Title: Homo sapiens Dapper homolog 3 (DACT3)

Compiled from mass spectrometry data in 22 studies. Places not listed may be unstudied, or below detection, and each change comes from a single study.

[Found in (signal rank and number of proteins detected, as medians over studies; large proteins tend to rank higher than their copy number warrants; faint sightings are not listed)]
• iPSC-derived dopaminergic neurons: rank 3100 of 8800 (1 study)
• thoracic aorta: rank 3200 of 6800 (1 study)
• induced neurons: rank 4100 of 8700 (2 studies, 2600 to 5500)
• hippocampus: rank 3200 of 5300 (1 study)
• cerebral organoids: rank 3800 of 6100 (1 study)
• prefrontal cortex: rank 4900 of 8500 (1 study)
• Merkel cell carcinoma xenograft tumor (Homo sapiens with Mus musculus): rank 5600 of 11000 (1 study)
• white matter: rank 4700 of 6900 (1 study)
• SH-SY5Y cells: rank 6000 of 9500 (2 studies, 5800 to 6200)

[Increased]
• cortical organoids (IDMA medium) vs undifferentiated iPSCs [10-week cortical organoids differentiated from human induced pluripotent stem cells vs human induced pluripotent stem cells (UCLiOO017-A-1 line)]: quantified only in IDMA organoid (n=3)
• cortical organoids (BrainPhys medium) vs undifferentiated iPSCs [10-week cortical organoids differentiated from human induced pluripotent stem cells vs human induced pluripotent stem cells (UCLiOO017-A-1 line)]: quantified only in BrainPhys organoid (n=3)
• 14 days of differentiation (PBS) vs undifferentiated [human neural stem cells differentiated in culture for 14 days vs human neural stem cells in culture]: quantified only in PBS (n=3)
• MG132 (from 2 h after infection) vs no MG132, in vaccinia virus infection at 12 h [human HFFF-TERT fibroblasts]: 1.9-fold (n=3)
• day 7 of neuronal induction vs undifferentiated iPSCs [human iPSC-derived cells carrying doxycycline-inducible NGN2, cultured feeder-free]: quantified only in Day 7 neurons (n=3)
• day 14 of neuronal induction vs undifferentiated iPSCs [human iPSC-derived cells carrying doxycycline-inducible NGN2, cultured feeder-free]: quantified only in Day 14 neurons (n=3)
• day 7 of neuronal differentiation vs undifferentiated iPSCs [human KOLF2.1J iPSCs differentiated into neurons in culture]: quantified only in day 7 (n=5)
• day 10 of neuronal differentiation vs undifferentiated iPSCs [human KOLF2.1J iPSCs differentiated into neurons in culture]: quantified only in day 10 (n=5)
• day 14 of neuronal differentiation vs undifferentiated iPSCs [human KOLF2.1J iPSCs differentiated into neurons in culture]: quantified only in day 14 (n=5)
• day 21 of neuronal differentiation vs undifferentiated iPSCs [human KOLF2.1J iPSCs differentiated into neurons in culture]: quantified only in day 21 (n=5)
• day 28 of neuronal differentiation vs undifferentiated iPSCs [human KOLF2.1J iPSCs differentiated into neurons in culture]: quantified only in day 28 (n=5)

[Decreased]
• iPSC 201B7 vs parental dermal fibroblasts [human induced pluripotent stem cells 201B7 vs human dermal fibroblasts HDF1388 in culture]: quantified only in Fibroblasts (n=3)
• H1N1 (MOI 5, 5 days) vs mock infection [human iPSC-derived (KOLF2.1J) neurons differentiated for 21 days]: 2.1-fold (n=3)
• HSV-1 (MOI 0.1, 5 days) vs mock infection [human iPSC-derived (KOLF2.1J) neurons differentiated for 21 days]: 1.9-fold (n=3)
• large cell neuroendocrine carcinoma vs adenocarcinoma [early-stage non-small cell lung cancer tumours]: 1.4-fold (n=10)

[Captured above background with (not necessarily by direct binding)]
• EGFP-MAST1 truncation mast27 pull-down vs EGFP alone [GFP-Trap pull-downs from human HEK293 cells overexpressing EGFP-tagged constructs]: quantified only in MAST1 trunc 27 (n=3)
• EGFP-MAST1 truncation mast116 pull-down vs EGFP alone [GFP-Trap pull-downs from human HEK293 cells overexpressing EGFP-tagged constructs]: quantified only in MAST1 trunc 116 (n=3)
• EGFP-MAST1 truncation mast168 pull-down vs EGFP alone [GFP-Trap pull-downs from human HEK293 cells overexpressing EGFP-tagged constructs]: quantified only in MAST1 trunc 168 (n=3)
• PRICKLE2 miniTurboID vs miniTurboID alone [streptavidin pull-downs of biotinylated proteins from human HEK293 T-REx cells expressing miniTurboID-V5]: quantified only in PRICKLE2 bait (n=5)

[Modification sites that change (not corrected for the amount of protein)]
• S165 phosphorylation (Q96B18): 2 µM rosiglitazone vs solvent control [differentiated human SGBS adipocytes at day 12]: 2-fold lower (n=4)
• S293 phosphorylation (Q96B18): 10% serum (10 min) vs untreated [human cardiac myocytes (HCM) in culture]: 2.7-fold lower (n=4)
• S316 phosphorylation (Q96B18): 10% serum (10 min) vs untreated [human cardiac myocytes (HCM) in culture]: 1.7-fold higher (n=4)
• S316 phosphorylation (Q96B18): 10% serum (10 min) vs untreated [human ML-1 cells]: 10-fold higher (n=4)
• S505 phosphorylation (Q96B18): 10% serum (10 min) vs untreated [human cardiac myocytes (HCM) in culture]: 1.7-fold lower (n=4)
• S520 phosphorylation (Q96B18): 10% serum (10 min) vs untreated [human cardiac myocytes (HCM) in culture]: 4.5-fold lower (n=4)
• S520 phosphorylation (Q96B18): 10% serum (10 min) vs untreated [human ML-1 cells]: 3.4-fold lower (n=4)
• S520 phosphorylation (Q96B18): 2 µM rosiglitazone vs solvent control [differentiated human SGBS adipocytes at day 12]: quantified only in rosiglitazone (n=4)
• S520 phosphorylation (Q96B18): differentiated adipocytes (solvent) vs preadipocytes [differentiated human SGBS adipocytes at day 12 vs human SGBS preadipocytes]: quantified only in preadipocytes (n=4)
• T270 phosphorylation (Q96B18): 4 days vs 0 min of differentiation [human pluripotent stem cells differentiating into cerebral organoids]: 1.6-fold higher (n=4)
• T270 phosphorylation (Q96B18): 8 days vs 0 min of differentiation [human pluripotent stem cells differentiating into cerebral organoids]: 3.1-fold higher (n=4)